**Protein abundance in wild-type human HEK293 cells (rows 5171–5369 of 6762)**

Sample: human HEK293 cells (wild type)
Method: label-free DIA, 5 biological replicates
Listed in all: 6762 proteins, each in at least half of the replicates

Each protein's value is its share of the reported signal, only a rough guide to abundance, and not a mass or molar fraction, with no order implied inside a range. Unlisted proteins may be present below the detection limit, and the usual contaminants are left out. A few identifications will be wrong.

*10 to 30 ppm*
ADAM17
ANGEL2
ANO6
ARHGAP5
ARHGAP8
ARMH3
ARRB1
ATG5
ATP9A
AVEN
B4GALT1
BAD
BLOC1S4
BLOC1S5
CABIN1
CAMKK2
CAMSAP1
CCDC14
CD63
CDC25C
CDC6
CDK13
CDT1
CETN3
CHAC2
CHD2
CHURC1
CLASRP
CMC4
CNOT4
COX16
CUEDC2
CWF19L2
CYP4X1
D2HGDH
DCAF16
DENND4A
DENND4C
DNAJC12
DNAJC16
DOCK4
DSCC1
DTWD2
ECT2
EEF1AKMT1
EIF2AK1
ELP6
EXTL3
FAM111B
FAR2
FASTKD3
FBXO21
FBXO3
FBXO38
FCSK
FHL2
FMNL2
FN1
FOCAD
FTH1
GNG4
GPR180
GPRIN1
GSKIP
GTF2H3
GTF2H5
GUCY1B1
HECA
HERC4
HIGD2A
HOXC9
HPCAL1
HSPA13
ID4
IFT70A
ILRUN
INO80
INPP5F
INSR
IQCB1
KANK2
KCNK1
KCTD9
KDM3A
KDM6A
KIFAP3
KPNA5
LATS1
LETMD1
LONP2
MAN2A1
MAU2
MCM8
MCRIP2
MED13
MEGF8
METTL17
MFGE8
MLLT6
MMS22L
MOB2
MRM1
MRPL52
MSRB2
MTNAP1
MUL1
MYO19
MYO5B
NAA11
NCKIPSD
NCOA3
NDE1
NEPRO
NEXN
NME6
NOL12
NOS1AP
NSRP1
NSUN6
OPA3
OSTM1
P4HTM
PAN2
PARG
PARVA
PDK2
PDSS2
PEX16
PHKA2
PHRF1
PLCG2
PLEKHM2
PLPP6
PNPLA6
POLR2M
PPM1H
PPP3CB
PPP3R1
PROSER2
PRR12
Q6ZSR9, Uncharacterized protein FLJ45252
RAB2B
RABEP2
RASAL2
RB1CC1
RBFA
RBM38
REEP6
RETSAT
RFTN1
RIOK3
RNF7
RPS6KB2
RRM2B
RWDD4
RXRB
RYBP
SCRN3
SDHAF3
SIN3B
SINHCAF
SIRPA
SLC12A4
SLC17A5
SLC25A25
SLC6A8
SLC7A6OS
SMPDL3B
SPINDOC
SPTY2D1
TAB2
TADA1
TAF12
TAOK2
TBC1D22A
TCEAL1
TDG
TGFBRAP1
TM9SF1
TMEM120B
TMEM161B
TMEM168
TRPS1
TSPAN6
TTN
TYW1
TYW3
UBN2
UBR2
UQCC6
USE1
USP9Y
UTP11
WDR47
WDR81
ZFAND1
ZFAND6
ZNF512
ZNF771